== VPS72 chromatin immunoprecipitation from human HEK293T cells compared with a GFP antibody control (1 to 178 of 536) ==

VPS72 (also called YL1) is a subunit of the SRCAP and TIP60/p400 chromatin remodelling complexes. It binds the H2A.Z–H2B histone dimer and helps deposit the variant H2A.Z into nucleosomes at active promoters. Here, HEK293T chromatin was digested with a nuclease to roughly mononucleosome-sized fragments and immunoprecipitated natively with an antibody against endogenous VPS72. Proteins recovered were compared with those from a parallel pull-down using an antibody against GFP, which is not present in these cells and so captures only background binding.

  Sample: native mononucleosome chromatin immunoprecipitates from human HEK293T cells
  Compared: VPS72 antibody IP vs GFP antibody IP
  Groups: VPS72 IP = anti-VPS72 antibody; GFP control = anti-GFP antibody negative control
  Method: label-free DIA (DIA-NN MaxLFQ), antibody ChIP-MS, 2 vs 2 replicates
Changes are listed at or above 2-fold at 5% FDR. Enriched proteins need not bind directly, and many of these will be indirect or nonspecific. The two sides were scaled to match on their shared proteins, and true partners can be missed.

Of 1667 proteins compared, 536 were enriched.

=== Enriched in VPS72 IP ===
ACTL6A (Actin-like protein 6A): 600-fold, 2/2 agree; RUVBL1 (RuvB-like 1): 180-fold, 2/2 agree; RUVBL2 (RuvB-like 2): 160-fold, 2/2 agree; TRRAP (Transformation/transcription domain-associated protein): 110-fold, 2/2 agree; WDR26 (WD repeat-containing protein 26): 90-fold, 2/2 agree; COP1 (E3 ubiquitin-protein ligase COP1): 63-fold, 2/2 agree; CFDP1 (Craniofacial development protein 1): 51-fold, 2/2 agree; H2AZ1/H2AZ2 (Histone H2A.Z): 42-fold, 2/2 agree; MPHOSPH9 (M-phase phosphoprotein 9): 30-fold, 2/2 agree.
MORF4L1 (Mortality factor 4-like protein 1): 21-fold, 2/2 agree; MCM10 (Protein MCM10 homolog): 19-fold, 2/2 agree; DCAF1 (DDB1- and CUL4-associated factor 1): 13-fold, 2/2 agree; MCM4 (DNA replication licensing factor MCM4): 12-fold, 2/2 agree; MCM6 (DNA replication licensing factor MCM6): 12-fold, 2/2 agree; H2BC26 (Histone H2B type 3-B): 11-fold, 2/2 agree; MCM2 (DNA replication licensing factor MCM2): 11-fold, 2/2 agree; WTAP (Pre-mRNA-splicing regulator WTAP): 11-fold, 2/2 agree; HDGFL2 (Hepatoma-derived growth factor-related protein 2): 10-fold, 2/2 agree.
H3-3A (Histone H3.3): 10-fold, 2/2 agree; H3-7 (Histone H3-7): 10-fold, 2/2 agree; WDR18 (WD repeat-containing protein 18): 10-fold, 2/2 agree; PELP1 (Proline-, glutamic acid- and leucine-rich protein 1): 9.9-fold, 2/2 agree; FIBP (Acidic fibroblast growth factor intracellular-binding protein): 9.7-fold, 2/2 agree; H2AC21 (Histone H2A type 2-B): 9.7-fold, 2/2 agree; NUCKS1 (Nuclear ubiquitous casein and cyclin-dependent kinase substrate 1): 9.5-fold, 2/2 agree; MCM7 (DNA replication licensing factor MCM7): 9.4-fold, 2/2 agree; ANP32B (Acidic leucine-rich nuclear phosphoprotein 32 family member B): 9.3-fold, 2/2 agree.
PML (Protein PML): 9.2-fold, 2/2 agree; FRYL (Protein furry homolog-like): 8.9-fold, 2/2 agree; DDB1 (DNA damage-binding protein 1): 8.8-fold, 2/2 agree; MACROH2A1 (Core histone macro-H2A.1): 8.7-fold, 2/2 agree; H2AX (Histone H2AX): 8.6-fold, 2/2 agree; H2BC12L (Histone H2B type F-S): 8.6-fold, 2/2 agree; HTATSF1 (17S U2 SnRNP complex component HTATSF1): 8.5-fold, 2/2 agree; LTV1 (Protein LTV1 homolog): 8.3-fold, 2/2 agree; RPS26/RPS26P11 (Small ribosomal subunit protein eS26): 8.3-fold, 2/2 agree.
NPM3 (Nucleoplasmin-3): 8.2-fold, 2/2 agree; RPS28 (Small ribosomal subunit protein eS28): 8.1-fold, 2/2 agree; SENP3 (Sentrin-specific protease 3): 8-fold, 2/2 agree; ANP32A (Acidic leucine-rich nuclear phosphoprotein 32 family member A): 7.9-fold, 2/2 agree; NCL (Nucleolin): 7.9-fold, 2/2 agree; CBX5 (Chromobox protein homolog 5): 7.8-fold, 2/2 agree; SUPT16H (FACT complex subunit SPT16): 7.8-fold, 2/2 agree; NFRKB (Nuclear factor related to kappa-B-binding protein): 7.6-fold, 2/2 agree; POLR2G (DNA-directed RNA polymerase II subunit RPB7): 7.6-fold, 2/2 agree.
SRSF9 (Serine/arginine-rich splicing factor 9): 7.6-fold, 2/2 agree; SET (Protein SET): 7.6-fold, 2/2 agree; RBM12B (RNA-binding protein 12B): 7.5-fold, 2/2 agree; CTR9 (RNA polymerase-associated protein CTR9 homolog): 7.5-fold, 2/2 agree; PARP1 (Poly [ADP-ribose] polymerase 1): 7.5-fold, 2/2 agree; CDC73 (Parafibromin): 7.4-fold, 2/2 agree; RPS14 (Small ribosomal subunit protein uS11): 7.4-fold, 2/2 agree; VIRMA (Protein virilizer homolog): 7.3-fold, 2/2 agree; RBMX (RNA-binding motif protein, X chromosome): 7.3-fold, 2/2 agree.
CHAMP1 (Chromosome alignment-maintaining phosphoprotein 1): 7.3-fold, 2/2 agree; LAS1L (Ribosomal biogenesis protein LAS1L): 7.2-fold, 2/2 agree; SSRP1 (FACT complex subunit SSRP1): 7.1-fold, 2/2 agree; ZRANB2 (Zinc finger Ran-binding domain-containing protein 2): 6.9-fold, 2/2 agree; RPS16 (Small ribosomal subunit protein uS9): 6.9-fold, 2/2 agree; NPM1 (Nucleophosmin): 6.9-fold, 2/2 agree; RPS2 (Small ribosomal subunit protein uS5): 6.8-fold, 2/2 agree; RPL35A (Large ribosomal subunit protein eL33): 6.8-fold, 2/2 agree; RPS19 (Small ribosomal subunit protein eS19): 6.8-fold, 2/2 agree.
H4C1 (Histone H4): 6.7-fold, 2/2 agree; POGZ (Pogo transposable element with ZNF domain): 6.6-fold, 2/2 agree; EIF3E (Eukaryotic translation initiation factor 3 subunit E): 6.5-fold, 2/2 agree; YTHDC1 (YTH domain-containing protein 1): 6.5-fold, 2/2 agree; SMARCA5 (SWI/SNF-related matrix-associated actin-dependent regulator of chromatin subfamily A member 5): 6.4-fold, 2/2 agree; CBX3 (Chromobox protein homolog 3): 6.4-fold, 2/2 agree; SAFB2 (Scaffold attachment factor B2): 6.4-fold, 2/2 agree; ZC3H13 (Zinc finger CCCH domain-containing protein 13): 6.3-fold, 2/2 agree; EIF3L (Eukaryotic translation initiation factor 3 subunit L): 6.3-fold, 2/2 agree.
RPL3 (Large ribosomal subunit protein uL3): 6.3-fold, 2/2 agree; SELENOH (Selenoprotein H): 6.3-fold, 2/2 agree; POLR2C (DNA-directed RNA polymerase II subunit RPB3): 6.3-fold, 2/2 agree; EIF3H (Eukaryotic translation initiation factor 3 subunit H): 6.2-fold, 2/2 agree; TRA2A (Transformer-2 protein homolog alpha): 6.2-fold, 2/2 agree; EIF3I (Eukaryotic translation initiation factor 3 subunit I): 6.2-fold, 2/2 agree; SRSF10 (Serine/arginine-rich splicing factor 10): 6.2-fold, 2/2 agree; SUPT6H (Transcription elongation factor SPT6): 6.1-fold, 2/2 agree; ANP32E (Acidic leucine-rich nuclear phosphoprotein 32 family member E): 6.1-fold, 2/2 agree.
SRSF1 (Serine/arginine-rich splicing factor 1): 6.1-fold, 2/2 agree; RBMXL1 (RNA binding motif protein, X-linked-like-1): 6-fold, 2/2 agree; RPS3 (Small ribosomal subunit protein uS3): 6-fold, 2/2 agree; NAP1L1 (Nucleosome assembly protein 1-like 1): 6-fold, 2/2 agree; FBXO45 (F-box/SPRY domain-containing protein 1): 5.9-fold, 2/2 agree; ZBTB22 (Zinc finger and BTB domain-containing protein 22): 5.9-fold, 2/2 agree; EIF3D (Eukaryotic translation initiation factor 3 subunit D): 5.9-fold, 2/2 agree; SUPT5H (Transcription elongation factor SPT5): 5.8-fold, 2/2 agree.

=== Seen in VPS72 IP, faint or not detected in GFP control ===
VPS72 (Vacuolar protein sorting-associated protein 72 homolog): 2/2 replicates; DMAP1 (DNA methyltransferase 1-associated protein 1): 2/2 replicates; YEATS4 (YEATS domain-containing protein 4): 2/2 replicates; ACTR6 (Actin-related protein 6): 2/2 replicates; ZNHIT1 (Zinc finger HIT domain-containing protein 1): 2/2 replicates; EP400 (E1A-binding protein p400): 2/2 replicates; ARMC8 (Armadillo repeat-containing protein 8): 2/2 replicates; MEAF6 (Chromatin modification-related protein MEAF6): 2/2 replicates; BRD8 (Bromodomain-containing protein 8): 2/2 replicates; KAT5 (Histone acetyltransferase KAT5): 2/2 replicates; ING3 (Inhibitor of growth protein 3): 2/2 replicates; MAEA (E3 ubiquitin-protein transferase MAEA): 2/2 replicates; PPP6R2 (Serine/threonine-protein phosphatase 6 regulatory subunit 2): 2/2 replicates; MBTD1 (MBT domain-containing protein 1): 2/2 replicates; ZFYVE16 (Zinc finger FYVE domain-containing protein 16): 2/2 replicates; EPC2 (Enhancer of polycomb homolog 2): 2/2 replicates; RANBP10 (Ran-binding protein 10): 2/2 replicates; EIF2S1 (Eukaryotic translation initiation factor 2 subunit 1): 2/2 replicates; RMND5A (E3 ubiquitin-protein transferase RMND5A): 2/2 replicates.
MRGBP (MRG/MORF4L-binding protein): 2/2 replicates; GID4 (Glucose-induced degradation protein 4 homolog): 2/2 replicates; EIF2S2 (Eukaryotic translation initiation factor 2 subunit 2): 2/2 replicates; YPEL5 (Protein yippee-like 5): 2/2 replicates; MORF4L2 (Mortality factor 4-like protein 2): 2/2 replicates; EPC1 (Enhancer of polycomb homolog 1): 2/2 replicates; PON1 (Serum paraoxonase/arylesterase 1): 2/2 replicates; GID8 (Glucose-induced degradation protein 8 homolog): 2/2 replicates; HMGCR (3-hydroxy-3-methylglutaryl-coenzyme A reductase): 2/2 replicates; MKLN1 (Muskelin): 2/2 replicates; C9orf78 (Splicing factor C9orf78): 2/2 replicates; ZNHIT6 (Box C/D snoRNA protein 1): 2/2 replicates; JAZF1 (Juxtaposed with another zinc finger protein 1): 2/2 replicates; CBX6 (Chromobox protein homolog 6): 2/2 replicates; YY1 (Transcriptional repressor protein YY1): 2/2 replicates; INO80E (INO80 complex subunit E): 2/2 replicates; C1orf226 (Uncharacterized protein C1orf226): 2/2 replicates; STK40 (Serine/threonine-protein kinase 40): 2/2 replicates; NACC2 (Nucleus accumbens-associated protein 2): 2/2 replicates.
SBNO1 (Protein strawberry notch homolog 1): 2/2 replicates; INO80C (INO80 complex subunit C): 2/2 replicates; DHX29 (ATP-dependent RNA helicase DHX29): 2/2 replicates; DET1 (DET1 homolog): 2/2 replicates; PHF20 (PHD finger protein 20): 2/2 replicates; MYC (Myc proto-oncogene protein): 2/2 replicates; BSCL2 (Seipin): 2/2 replicates; SLC12A4 (Solute carrier family 12 member 4): 2/2 replicates; INO80 (Chromatin-remodeling ATPase INO80): 2/2 replicates; UCHL5 (Ubiquitin carboxyl-terminal hydrolase isozyme L5): 2/2 replicates; SBF1 (Myotubularin-related protein 5): 2/2 replicates; PERP (p53 apoptosis effector related to PMP-22): 2/2 replicates; ZNF282 (Zinc finger protein 282): 2/2 replicates; NFAT5 (Nuclear factor of activated T-cells 5): 2/2 replicates; BCL9 (B-cell CLL/lymphoma 9 protein): 2/2 replicates; RAB3IP (Rab-3A-interacting protein): 2/2 replicates; RTF1 (RNA polymerase-associated protein RTF1 homolog): 2/2 replicates; SRCIN1 (SRC kinase signaling inhibitor 1): 2/2 replicates; KDM2A (Lysine-specific demethylase 2A): 2/2 replicates.
STAU2 (Double-stranded RNA-binding protein Staufen homolog 2): 2/2 replicates; UBE2E1 (Ubiquitin-conjugating enzyme E2 E1): 2/2 replicates; CNPY4 (Protein canopy homolog 4): 2/2 replicates; NTHL1 (Endonuclease III-like protein 1): 2/2 replicates; MACROH2A2 (Core histone macro-H2A.2): 2/2 replicates; KPNA3 (Importin subunit alpha-4): 2/2 replicates; CLK2 (Dual specificity protein kinase CLK2): 2/2 replicates; UBP1 (Upstream-binding protein 1): 2/2 replicates; DNMT3A (DNA (cytosine-5)-methyltransferase 3A): 2/2 replicates; TFPT (TCF3 fusion partner): 2/2 replicates; ZMYND19 (Zinc finger MYND domain-containing protein 19): 2/2 replicates; WDR70 (WD repeat-containing protein 70): 2/2 replicates; TFCP2 (Alpha-globin transcription factor CP2): 2/2 replicates; KHDRBS3 (KH domain-containing, RNA-binding, signal transduction-associated protein 3): 2/2 replicates; TMEM102 (Transmembrane protein 102): 2/2 replicates; BAZ1A (Bromodomain adjacent to zinc finger domain protein 1A): 2/2 replicates; CHD2 (Chromodomain-helicase-DNA-binding protein 2): 2/2 replicates; ZNF581 (Zinc finger protein 581): 2/2 replicates; ZMAT2 (Zinc finger matrin-type protein 2): 2/2 replicates.
JADE1 (Protein Jade-1): 2/2 replicates; SKIC8 (Superkiller complex protein 8): 2/2 replicates; TCF20 (Transcription factor 20): 2/2 replicates; BCLAF3 (BCLAF1 and THRAP3 family member 3): 2/2 replicates; TYK2 (Non-receptor tyrosine-protein kinase TYK2): 2/2 replicates; HMG20A (High mobility group protein 20A): 2/2 replicates; SCAF8 (SR-related and CTD-associated factor 8): 2/2 replicates; ZMYM6 (Zinc finger MYM-type protein 6): 2/2 replicates; LEO1 (RNA polymerase-associated protein LEO1): 2/2 replicates; MRPS17 (Small ribosomal subunit protein uS17m): 2/2 replicates; CHD1 (Chromodomain-helicase-DNA-binding protein 1): 2/2 replicates; ATXN10 (Ataxin-10): 2/2 replicates; SRPK1 (SRSF protein kinase 1): 2/2 replicates.

The enriched proteins are dominated by subunits of the H2A.Z-depositing remodellers: RUVBL1, RUVBL2, ACTL6A, DMAP1 and YEATS4 are shared by SRCAP and TIP60/p400, ZNHIT1 and ACTR6 belong to SRCAP, and EP400, TRRAP, KAT5, MEAF6, BRD8, ING3 and MORF4L1 belong to TIP60/p400. H2A.Z and core histones are also enriched, as expected from capturing nucleosome-bound complexes. Subunits of the CTLH E3 ligase complex (WDR26, ARMC8, MAEA) and several MCM replication proteins co-purify as well; these are enrichment values from an antibody pull-down and do not reflect cellular abundance. The two replicates in each group are technical replicates from a single cell line, not independent biological samples.